Slc41a3 Solute carrier family 41 member 3 in Rattus norvegicus [A0A0G2K1G1]

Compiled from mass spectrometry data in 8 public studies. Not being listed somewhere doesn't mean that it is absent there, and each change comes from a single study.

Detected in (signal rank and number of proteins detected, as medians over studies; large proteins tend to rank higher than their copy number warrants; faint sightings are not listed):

- spermatids; rank 1400 of 4200 (1 study)
- spermatocytes; rank 1600 of 4300 (1 study)
- Sertoli cells; rank 2200 of 4400 (1 study)
- spinal cord; rank 3400 of 6000 (2 studies, 2300 to 4600)
- testis; rank 2900 of 4200 (2 studies, 2000 to 3800)
- INS-1E cells; rank 5200 of 10000 (1 study)

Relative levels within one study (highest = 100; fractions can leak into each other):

- fractions of INS-1E cells: membranes 100, whole 57, nucleus 21

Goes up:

- angiotumoroid (tumor cells plus microvascular fragments) vs microvascular fragment spheroid [angiotumoroids of primary rat breast tumor cells co-cultured with adipose-derived microvascular fragments in low-attachment culture vs spheroids of rat adipose-derived microvascular fragments grown in low-attachment culture]: quantified only in Angiotumoroid (n=4)

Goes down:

- 3 days of differentiation vs undifferentiated myoblasts [membrane-enriched fraction of rat L6 myoblast cell line differentiated into myotubes]: 2.1× (n=3)
- 7-day myotubes vs undifferentiated myoblasts [membrane-enriched fraction of rat L6 myoblast cell line differentiated into myotubes]: 3× (n=3)

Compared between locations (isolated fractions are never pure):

- nucleus vs total lysate [Rattus norvegicus INS-1E cells]: 2.7× lower (n=3)